== Rnf145 (RING finger protein 145), Mus musculus ==

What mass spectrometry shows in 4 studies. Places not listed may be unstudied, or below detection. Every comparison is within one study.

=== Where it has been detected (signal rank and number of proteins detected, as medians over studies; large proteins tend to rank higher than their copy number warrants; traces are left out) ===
- MIN6 cells  #4100 of 8300 (1 study)

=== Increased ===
- CD3/CD28 activation for 48 h vs non-stimulated, empty vector, in primary CD4+ T cells from mice transduced with an empty vector: 2.2× (n=4)

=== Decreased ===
- C. rodentium-attached vs non-attached cells, wild-type infection at 6 dpi, in EpCAM+ colonic epithelial cells sorted from distal colon of C57BL/6 mice: 1.5× (n=3)
- cycloheximide vs none, during 4.5 h anti-CD3 restimulation, wild type, in in vitro activated cytotoxic T lymphocytes from mouse, maintained in IL-2: 2.3× (n=4)